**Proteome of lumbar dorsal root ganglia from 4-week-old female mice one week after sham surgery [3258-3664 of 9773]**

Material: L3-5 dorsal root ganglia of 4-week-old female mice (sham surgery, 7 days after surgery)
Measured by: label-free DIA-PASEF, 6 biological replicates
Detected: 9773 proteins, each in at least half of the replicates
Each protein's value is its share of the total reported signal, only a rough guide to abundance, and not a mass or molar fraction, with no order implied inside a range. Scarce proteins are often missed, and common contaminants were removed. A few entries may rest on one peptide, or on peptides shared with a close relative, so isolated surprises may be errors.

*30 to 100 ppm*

| gene name | description |
| --- | --- |
| Abcb7 | Iron-sulfur clusters transporter ABCB7, mitochondrial |
| Abcc1 | Multidrug resistance-associated protein 1 |
| Abhd14b | Putative protein-lysine deacylase ABHD14B |
| Abi2 | Abl interactor 2 |
| Ace2 | Angiotensin-converting enzyme 2 |
| Acot11 | Acyl-coenzyme A thioesterase 11 |
| Adcy3 | Adenylate cyclase type 3 |
| Adgrv1/Ppl | Adhesion G-protein coupled receptor V1 |
| Adnp | Activity-dependent neuroprotector homeobox protein |
| Adprs | ADP-ribosylhydrolase ARH3 |
| Agap1/Agap3 | Arf-GAP with GTPase, ANK repeat and PH domain-containing protein 1 |
| Agfg2 | Arf-GAP domain and FG repeat-containing protein 2 |
| Ago1/Ago2 | Protein argonaute-1 |
| Ago2 | Protein argonaute-2 |
| Ahsa2 | Activator of 90 kDa heat shock protein ATPase homolog 2 |
| Aif1l | Allograft inflammatory factor 1-like |
| Akap9 | A-kinase anchor protein 9 |
| Akr1b7 | Aldo-keto reductase family 1 member B7 |
| Akr1b8 | Aldose reductase-related protein 2 |
| Aldh3b1 | Aldehyde dehydrogenase family 3 member B1 |
| Ampd3 | AMP deaminase 3 |
| Ankrd13a | Ankyrin repeat domain-containing protein 13A |
| Anks1a | Ankyrin repeat and SAM domain-containing protein 1A |
| Ano10 | Anoctamin-10 |
| Aoc2/Aoc3 | Amine oxidase [copper-containing] 2 |
| Ap1s2 | AP-1 complex subunit sigma-2 |
| Arfgap3 | ADP-ribosylation factor GTPase-activating protein 3 |
| Arfip2 | Arfaptin-2 |
| Arfrp1 | ADP-ribosylation factor-related protein 1 |
| Arg1 | Arginase-1 |
| Arhgap35 | Rho GTPase-activating protein 35 |
| Arhgef10 | Rho guanine nucleotide exchange factor 10 |
| Arhgef40 | Rho guanine nucleotide exchange factor 40 |
| Arhgef7 | Rho guanine nucleotide exchange factor 7 |
| Armc10 | Armadillo repeat-containing protein 10 |
| Armh3 | Armadillo-like helical domain-containing protein 3 |
| Arxes1/Arxes2 | Adipocyte-related X-chromosome expressed sequence 1 |
| Aspscr1 | Tether containing UBX domain for GLUT4 |
| Ate1 | Arginyl-tRNA--protein transferase 1 |
| Atg3 | Ubiquitin-like-conjugating enzyme ATG3 |
| Atp2c1 | Calcium-transporting ATPase type 2C member 1 |
| Atp6v1g2 | V-type proton ATPase subunit G 2 |
| Bcas2 | Pre-mRNA-splicing factor SPF27 |
| Bcl2 | Apoptosis regulator Bcl-2 |
| Bcr | Breakpoint cluster region protein |
| Bicd1/Bicd2 | Protein bicaudal D homolog 1 |
| Bola2 | BolA-like protein 2 |
| Bpgm | Bisphosphoglycerate mutase |
| Braf/Raf1 | Serine/threonine-protein kinase B-raf |
| C2cd2l | Phospholipid transfer protein C2CD2L |
| C4b | Complement C4-B |
| Cacfd1 | Calcium channel flower homolog |
| Calb2 | Calretinin |
| Calcoco1 | Calcium-binding and coiled-coil domain-containing protein 1 |
| Card19 | Caspase recruitment domain-containing protein 19 |
| Carm1 | Histone-arginine methyltransferase CARM1 |
| Cbr2 | Carbonyl reductase [NADPH] 2 |
| Cbr4 | 3-oxoacyl-[acyl-carrier-protein] reductase |
| Ccdc127 | Coiled-coil domain-containing protein 127 |
| Ccdc22 | Coiled-coil domain-containing protein 22 |
| Ccdc6 | Coiled-coil domain-containing protein 6 |
| Cdc42bpb | Serine/threonine-protein kinase MRCK beta |
| Cdc5l | Cell division cycle 5-like protein |
| Cdh2 | Cadherin-2 |
| Cds1/Cds2 | Phosphatidate cytidylyltransferase 1 |
| Cert1 | Ceramide transfer protein |
| Cetn2 | Centrin-2 |
| Cfap54 | Cilia- and flagella-associated protein 54 |
| Cfh | Complement factor H |
| Cgn | Cingulin |
| Chdh | Choline dehydrogenase, mitochondrial |
| Cherp | Calcium homeostasis endoplasmic reticulum protein |
| Cmtm6 | CKLF-like MARVEL transmembrane domain-containing protein 6 |
| Cnpy3 | Protein canopy homolog 3 |
| Cnst | Consortin |
| Cog6 | Conserved oligomeric Golgi complex subunit 6 |
| Coro2a | Coronin-2A |
| Cox15 | Heme A synthase COX15 |
| Cpq | Carboxypeptidase Q |
| Crebzf | CREB/ATF bZIP transcription factor |
| Cryl1 | Lambda-crystallin homolog |
| Csad | Cysteine sulfinic acid decarboxylase |
| Csnk2a2 | Casein kinase II subunit alpha' |
| Cstf3 | Cleavage stimulation factor subunit 3 |
| Cttnbp2nl | CTTNBP2 N-terminal-like protein |
| Cyp4f14 | Leukotriene-B4 omega-hydroxylase 3 |
| Dcaf8 | DDB1- and CUL4-associated factor 8 |
| Ddx42 | ATP-dependent RNA helicase DDX42 |
| Dhps | Deoxyhypusine synthase |
| Dhx29 | ATP-dependent RNA helicase DHX29 |
| Dhx57 | Putative ATP-dependent RNA helicase DHX57 |
| Dip2a | Disco-interacting protein 2 homolog A |
| Diras2 | GTP-binding protein Di-Ras2 |
| Dnajc2 | DnaJ homolog subfamily C member 2 |
| Dop1b | Protein DOP1B |
| Dpagt1 | UDP-N-acetylglucosamine--dolichyl-phosphate N-acetylglucosaminephosphotransferase |
| Dpp8 | Dipeptidyl peptidase 8 |
| Dtx3l | E3 ubiquitin-protein ligase DTX3L |
| Echdc1 | Ethylmalonyl-CoA decarboxylase |
| Edil3 | EGF-like repeat and discoidin I-like domain-containing protein 3 |
| Eif2ak2 | Interferon-induced, double-stranded RNA-activated protein kinase |
| Eif2b5 | Translation initiation factor eIF2B subunit epsilon |
| Elovl1 | Very long chain fatty acid elongase 1 |
| Elp1 | Elongator complex protein 1 |
| Emilin3 | EMILIN-3 |
| Enpp4 | Bis(5'-adenosyl)-triphosphatase enpp4 |
| Epn2 | Epsin-2 |
| Ergic2 | Endoplasmic reticulum-Golgi intermediate compartment protein 2 |
| F2 | Prothrombin |
| Faim | Fas apoptotic inhibitory molecule 1 |
| Fam114a1 | Protein Noxp20 |
| Fam114a2 | Protein FAM114A2 |
| Fam169a | Soluble lamin-associated protein of 75 kDa |
| Fam210a | Protein FAM210A |
| Fcgrt | IgG receptor FcRn large subunit p51 |
| Fgf2 | Fibroblast growth factor 2 |
| Fhl2 | Four and a half LIM domains protein 2 |
| Fhl3 | Four and a half LIM domains protein 3 |
| Flad1 | FAD synthase |
| Frzb | Secreted frizzled-related protein 3 |
| Gadd45gip1 | Large ribosomal subunit protein mL64 |
| Gak | Cyclin-G-associated kinase |
| Galk2 | N-acetylgalactosamine kinase |
| Galm | Galactose mutarotase |
| Galnt2 | Polypeptide N-acetylgalactosaminyltransferase 2 |
| Gar1 | H/ACA ribonucleoprotein complex subunit 1 |
| Gclc | Glutamate--cysteine ligase catalytic subunit |
| Gfus | GDP-L-fucose synthase |
| Gga1 | ADP-ribosylation factor-binding protein GGA1 |
| Gmds | GDP-mannose 4,6 dehydratase |
| Gmppb | Mannose-1-phosphate guanylyltransferase catalytic subunit beta |
| Gnaz | Guanine nucleotide-binding protein G(z) subunit alpha |
| Gng3 | Guanine nucleotide-binding protein G(I)/G(S)/G(O) subunit gamma-3 |
| Gnpat | Dihydroxyacetone phosphate acyltransferase |
| Gns | N-acetylglucosamine-6-sulfatase |
| Golga3 | Golgin subfamily A member 3 |
| Golm2 | Protein GOLM2 |
| Gpc6 | Glypican-6 |
| Gpm6a | Neuronal membrane glycoprotein M6-a |
| Gstz1 | Maleylacetoacetate isomerase |
| Guk1 | Guanylate kinase |
| H2-K1 |  |
| H2-Q8/H2-T23 | H-2 class I histocompatibility antigen, Q8 alpha chain |
| H2bc21 | Histone H2B type 2-E |
| Hbs1l | HBS1-like protein |
| Hccs | Holocytochrome c-type synthase |
| Hectd3 | E3 ubiquitin-protein ligase HECTD3 |
| Hint3 | Adenosine 5'-monophosphoramidase HINT3 |
| Hip1r | Huntingtin-interacting protein 1-related protein |
| Hmgb3 | High mobility group protein B3 |
| Hmgn5 | High mobility group nucleosome-binding domain-containing protein 5 |
| Htatip2 | Protein HTATIP2 |
| Hypk | Huntingtin-interacting protein K |
| Ifit1 | Antiviral innate immune response effector IFIT1 |
| Ifitm3 | Interferon-induced transmembrane protein 3 |
| Ikbip | Inhibitor of nuclear factor kappa-B kinase-interacting protein |
| Impdh1 | Inosine-5'-monophosphate dehydrogenase 1 |
| Inpp4a | Inositol polyphosphate-4-phosphatase type I A |
| Ipo9 | Importin-9 |
| Itsn1 | Intersectin-1 |
| Katna1/Katnal1 | Katanin p60 ATPase-containing subunit A1 |
| Katnal1 | Katanin p60 ATPase-containing subunit A-like 1 |
| Kcnj10 | ATP-sensitive inward rectifier potassium channel 10 |
| Kctd3 | BTB/POZ domain-containing protein KCTD3 |
| Kiaa2013 | Uncharacterized protein KIAA2013 |
| Kifap3 | Kinesin-associated protein 3 |
| Kifbp | KIF-binding protein |
| Larp4b | La-related protein 4B |
| Leo1 | RNA polymerase-associated protein LEO1 |
| Lifr | Leukemia inhibitory factor receptor |
| Limd1 | LIM domain-containing protein 1 |
| Lonp2 | Lon protease homolog 2, peroxisomal |
| Lpcat1 | Lysophosphatidylcholine acyltransferase 1 |
| Lpcat3 | Lysophospholipid acyltransferase 5 |
| Lsm6 | U6 snRNA-associated Sm-like protein LSm6 |
| Lsm8 | U6 snRNA-associated Sm-like protein LSm8 |
| Ltn1 | E3 ubiquitin-protein ligase listerin |
| Luzp1 | Leucine zipper protein 1 |
| Lzic | Protein LZIC |
| Lztfl1 | Leucine zipper transcription factor-like protein 1 |
| Maged1 | Melanoma-associated antigen D1 |
| Magi1 | Membrane-associated guanylate kinase, WW and PDZ domain-containing protein 1 |
| Magi3 | Membrane-associated guanylate kinase, WW and PDZ domain-containing protein 3 |
| Man2c1 | Alpha-mannosidase 2C1 |
| Map1s | Microtubule-associated protein 1S |
| Mark3 | MAP/microtubule affinity-regulating kinase 3 |
| Mb | Myoglobin |
| Mblac2 | Acyl-coenzyme A thioesterase MBLAC2 |
| Mboat2 | Membrane-bound glycerophospholipid O-acyltransferase 2 |
| Mcm3ap | Germinal-center associated nuclear protein |
| Mest | Mesoderm-specific transcript protein |
| Mfn1 | Mitofusin-1 |
| Micu3 | Calcium uptake protein 3, mitochondrial |
| Mink1 | Misshapen-like kinase 1 |
| Mmp14 | Matrix metalloproteinase-14 |
| Mras | Ras-related protein M-Ras |
| Mrpl18 | Large ribosomal subunit protein uL18m |
| Mrpl37 | Large ribosomal subunit protein mL37 |
| Mrpl39 | Large ribosomal subunit protein mL39 |
| Mrpl41 | Large ribosomal subunit protein mL41 |
| Mrpl43 | Large ribosomal subunit protein mL43 |
| Mrpl46 | Large ribosomal subunit protein mL46 |
| Mrpl47 | Large ribosomal subunit protein uL29m |
| Mrpl57 | Large ribosomal subunit protein mL63 |
| Mrps15 | Small ribosomal subunit protein uS15m |
| Mrps34 | Small ribosomal subunit protein mS34 |
| Mrps5 | Small ribosomal subunit protein uS5m |
| Mrps7 | Small ribosomal subunit protein uS7m |
| Mrrf | Ribosome-recycling factor, mitochondrial |
| Msra | Mitochondrial peptide methionine sulfoxide reductase |
| Mturn | Maturin |
| Mycbp | c-Myc-binding protein |
| Mycbp2 | E3 ubiquitin-protein ligase MYCBP2 |
| Myl9 | Myosin regulatory light polypeptide 9 |
| Mylk | Myosin light chain kinase, smooth muscle |
| Naa35 | N-alpha-acetyltransferase 35, NatC auxiliary subunit |
| Ncam2 | Neural cell adhesion molecule 2 |
| Ncbp1 | Nuclear cap-binding protein subunit 1 |
| Ncoa7 | Nuclear receptor coactivator 7 |
| Ndufaf1 | Complex I intermediate-associated protein 30, mitochondrial |
| Ndufaf3 | NADH dehydrogenase [ubiquinone] 1 alpha subcomplex assembly factor 3 |
| Necap2 | Adaptin ear-binding coat-associated protein 2 |
| Nek9 | Serine/threonine-protein kinase Nek9 |
| Nelfcd | Negative elongation factor D |
| Ngfr | Tumor necrosis factor receptor superfamily member 16 |
| Ngly1 | Peptide-N(4)-(N-acetyl-beta-glucosaminyl)asparagine amidase |
| Nit1 | Deaminated glutathione amidase |
| Nkiras2 | NF-kappa-B inhibitor-interacting Ras-like protein 2 |
| Nrcam | Neuronal cell adhesion molecule |
| Nrm | Nurim |
| Nt5c1a | Cytosolic 5'-nucleotidase 1A |
| Nt5c3b | 7-methylguanosine phosphate-specific 5'-nucleotidase |
| Nudt5 | ADP-sugar pyrophosphatase |
| Nup160 | Nuclear pore complex protein Nup160 |
| Nup54 | Nuclear pore complex protein Nup54 |
| Nup88 | Nuclear pore complex protein Nup88 |
| Orm1/Orm2 | Alpha-1-acid glycoprotein 1 |
| Osbpl10/Osbpl11 | Oxysterol-binding protein-related protein 10 |
| Osbpl8 | Oxysterol-binding protein-related protein 8 |
| Oxa1l | Mitochondrial inner membrane protein OXA1L |
| P4htm | Transmembrane prolyl 4-hydroxylase |
| Pam16 | Mitochondrial import inner membrane translocase subunit TIM16 |
| Paqr4 | Progestin and adipoQ receptor family member 4 |
| Pcna | Proliferating cell nuclear antigen |
| Pdp1 | [Pyruvate dehydrogenase [acetyl-transferring]]-phosphatase 1, mitochondrial |
| Pelo | Protein pelota homolog |
| Pex11a | Peroxisomal membrane protein 11A |
| Pex5 | Peroxisomal targeting signal 1 receptor |
| Pgm2 | Phosphopentomutase |
| Phf5a | PHD finger-like domain-containing protein 5A |
| Phlda3 | Pleckstrin homology-like domain family A member 3 |
| Pick1 | PRKCA-binding protein |
| Pik3r1/Pik3r3 | Phosphatidylinositol 3-kinase regulatory subunit alpha |
| Pin4 | Peptidyl-prolyl cis-trans isomerase NIMA-interacting 4 |
| Pip4p2 | Type 2 phosphatidylinositol 4,5-bisphosphate 4-phosphatase |
| Pkn1 | Serine/threonine-protein kinase N1 |
| Plcd3 | 1-phosphatidylinositol 4,5-bisphosphate phosphodiesterase delta-3 |
| Plekha6 | Pleckstrin homology domain-containing family A member 6 |
| Plekhd1 | Pleckstrin homology domain-containing family D member 1 |
| Pnn | Pinin |
| Pofut1 | GDP-fucose protein O-fucosyltransferase 1 |
| Poglut3 | Protein O-glucosyltransferase 3 |
| Polr2h | DNA-directed RNA polymerases I, II, and III subunit RPABC3 |
| Pon2 | Serum paraoxonase/arylesterase 2 |
| Ppil2 | RING-type E3 ubiquitin-protein ligase PPIL2 |
| Ppm1l | Protein phosphatase 1L |
| Ppp1r10 | Serine/threonine-protein phosphatase 1 regulatory subunit 10 |
| Ppp1r11 | E3 ubiquitin-protein ligase PPP1R11 |
| Ppp1r9b | Neurabin-2 |
| Prkab2 | 5'-AMP-activated protein kinase subunit beta-2 |
| Prkag1 | 5'-AMP-activated protein kinase subunit gamma-1 |
| Prkag2 | 5'-AMP-activated protein kinase subunit gamma-2 |
| Prkce | Protein kinase C epsilon type |
| Psmb9 |  |
| Psme3 | Proteasome activator complex subunit 3 |
| Psmf1 | Proteasome inhibitor PI31 subunit |
| Ptp4a1/Ptp4a2 | Protein tyrosine phosphatase type IVA 1 |
| Ptpdc1 | Protein tyrosine phosphatase domain-containing protein 1 |
| Ptpmt1 | Phosphatidylglycerophosphatase and protein-tyrosine phosphatase 1 |
| Pwwp3a | PWWP domain-containing DNA repair factor 3A |
| Rab11fip5 | Rab11 family-interacting protein 5 |
| Rab24 | Ras-related protein Rab-24 |
| Rab3c | Ras-related protein Rab-3C |
| Rabgef1 | Rab5 GDP/GTP exchange factor |
| Rabl6 | Rab-like protein 6 |
| Rad21 | Double-strand-break repair protein rad21 homolog |
| Ralyl | RNA-binding Raly-like protein |
| Rbck1 | RanBP-type and C3HC4-type zinc finger-containing protein 1 |
| Rbm10 |  |
| Rbm12 | RNA-binding protein 12 |
| Rbm25 | RNA-binding protein 25 |
| Rbm26 | RNA-binding protein 26 |
| Rbms3 | RNA-binding motif, single-stranded-interacting protein 3 |
| Recql5 | ATP-dependent DNA helicase Q5 |
| Rgcc | Regulator of cell cycle RGCC |
| Rims2 | Regulating synaptic membrane exocytosis protein 2 |
| Rmnd1 | Required for meiotic nuclear division protein 1 homolog |
| Rpa2 | Replication protein A 32 kDa subunit |
| Rps6ka2 | Ribosomal protein S6 kinase alpha-2 |
| Rptor | Regulatory-associated protein of mTOR |
| Rsl1d1 | Ribosomal L1 domain-containing protein 1 |
| Rusf1 | RUS family member 1 |
| Rwdd1 | RWD domain-containing protein 1 |
| S100a16 | Protein S100-A16 |
| Scg2 | Secretogranin-2 |
| Scg3 | Secretogranin-3 |
| Scn10a/Scn11a/Scn9a | Sodium channel protein type 10 subunit alpha |
| Scn2b | Sodium channel regulatory subunit beta-2 |
| Sdr39u1 | Epimerase family protein SDR39U1 |
| Sec14l2 | SEC14-like protein 2 |
| Sec16a | Protein transport protein Sec16A |
| Selenot | Thioredoxin reductase-like selenoprotein T |
| Septin10 | Septin-10 |
| Septin3 | Neuronal-specific septin-3 |
| Septin4 | Septin-4 |
| Sh3bp4 | SH3 domain-binding protein 4 |
| Sirpa | Tyrosine-protein phosphatase non-receptor type substrate 1 |
| Slc35a3 | UDP-N-acetylglucosamine transporter |
| Slc35b3 | Adenosine 3'-phospho 5'-phosphosulfate transporter 2 |
| Snph/Sybu | Syntaphilin |
| Snx10 | Sorting nexin-10 |
| Snx32 | Sorting nexin-32 |
| Snx4 | Sorting nexin-4 |
| Soat1 | Sterol O-acyltransferase 1 |
| Son | Protein SON |
| Sos1 | Son of sevenless homolog 1 |
| Spcs3 | Signal peptidase complex subunit 3 |
| Sptlc2 | Serine palmitoyltransferase 2 |
| Sqle | Squalene monooxygenase |
| Srgap3 | SLIT-ROBO Rho GTPase-activating protein 3 |
| Srpk2 | SRSF protein kinase 2 |
| Srpx | Sushi-repeat-containing protein SRPX |
| Srxn1 | Sulfiredoxin-1 |
| Ssrp1 | FACT complex subunit SSRP1 |
| Ssu72 | RNA polymerase II subunit A C-terminal domain phosphatase SSU72 |
| Steap4 | Metalloreductase STEAP4 |
| Stk38l | Serine/threonine-protein kinase 38-like |
| Sts | Steryl-sulfatase |
| Stx5 | Syntaxin-5 |
| Sugp2 | SURP and G-patch domain-containing protein 2 |
| Syt11 | Synaptotagmin-11 |
| Tab1 | TGF-beta-activated kinase 1 and MAP3K7-binding protein 1 |
| Taco1 | Translational activator of cytochrome c oxidase 1 |
| Tap1 | Antigen peptide transporter 1 |
| Tars2 | Threonine--tRNA ligase, mitochondrial |
| Tbc1d9b | TBC1 domain family member 9B |
| Tbrg4 | FAST kinase domain-containing protein 4 |
| Tceal5 | Transcription elongation factor A protein-like 5 |
| Tesc | Calcineurin B homologous protein 3 |
| Them5 | Acyl-coenzyme A thioesterase THEM5 |
| Thoc3 | THO complex subunit 3 |
| Timm10 | Mitochondrial import inner membrane translocase subunit Tim10 |
| Timmdc1 | Complex I assembly factor TIMMDC1, mitochondrial |
| Tma7 | Translation machinery-associated protein 7 |
| Tmem115 | Transmembrane protein 115 |
| Tmem126a | Transmembrane protein 126A |
| Tmem201 | Transmembrane protein 201 |
| Tmem205 | Transmembrane protein 205 |
| Tmem245 | Transmembrane protein 245 |
| Tmem63b | Mechanosensitive cation channel TMEM63B |
| Tmem87a | Transmembrane protein 87A |
| Tmem9/Tmem9b | Proton-transporting V-type ATPase complex assembly regulator TMEM9 |
| Tmprss11b | Transmembrane protease serine 11B-like protein |
| Trappc10 | Trafficking protein particle complex subunit 10 |
| Trappc4 | Trafficking protein particle complex subunit 4 |
| Trim11 | E3 ubiquitin-protein ligase TRIM11 |
| Trim3 | Tripartite motif-containing protein 3 |
| Trim32 | E3 ubiquitin-protein ligase TRIM32 |
| Triobp | TRIO and F-actin-binding protein |
| Trmt5 | tRNA (guanine(37)-N(1))-methyltransferase |
| Tsfm | Elongation factor Ts, mitochondrial |
| Ttll12 | Tubulin--tyrosine ligase-like protein 12 |
| Ttll7 | Tubulin polyglutamylase TTLL7 |
| U2surp | U2 snRNP-associated SURP motif-containing protein |
| Ubap2 | Ubiquitin-associated protein 2 |
| Ube2r2 | Ubiquitin-conjugating enzyme E2 R2 |
| Ubl3 | Ubiquitin-like protein 3 |
| Uck1 | Uridine-cytidine kinase 1 |
| Uckl1 | Uridine-cytidine kinase-like 1 |
| Uevld | Ubiquitin-conjugating enzyme E2 variant 3 |
| Uprt | Uracil phosphoribosyltransferase homolog |
| Uqcr11 | Cytochrome b-c1 complex subunit 10 |
| Usp10 | Ubiquitin carboxyl-terminal hydrolase 10 |
| Usp13 | Ubiquitin carboxyl-terminal hydrolase 13 |
| Usp4 | Ubiquitin carboxyl-terminal hydrolase 4 |
| Usp47 | Ubiquitin carboxyl-terminal hydrolase 47 |
| Vamp7 | Vesicle-associated membrane protein 7 |
| Vamp8 | Vesicle-associated membrane protein 8 |
| Vmp1 | Vacuole membrane protein 1 |
| Vps28 | Vacuolar protein sorting-associated protein 28 homolog |
| Vps35l | VPS35 endosomal protein-sorting factor-like |
| Vti1a | Vesicle transport through interaction with t-SNAREs homolog 1A |
| Vtn | Vitronectin |
| Wasf2 | Actin-binding protein WASF2 |
| Wasl | Actin nucleation-promoting factor WASL |
| Wdr26 | WD repeat-containing protein 26 |
| Wdr47 | WD repeat-containing protein 47 |
| Xpnpep3 | Xaa-Pro aminopeptidase 3 |
| Ylpm1 | YLP motif-containing protein 1 |
| Ythdf3 | YTH domain-containing family protein 3 |
| Zc3h15 | Zinc finger CCCH domain-containing protein 15 |
| Zfand6 | AN1-type zinc finger protein 6 |
| Znf207 | BUB3-interacting and GLEBS motif-containing protein ZNF207 |
| Znf219 | Zinc finger protein 219 |
| Znf326 | DBIRD complex subunit ZNF326 |
| Zrsr2 | U2 small nuclear ribonucleoprotein auxiliary factor 35 kDa subunit-related protein 2 |
| Zzef1 | Zinc finger ZZ-type and EF-hand domain-containing protein 1 |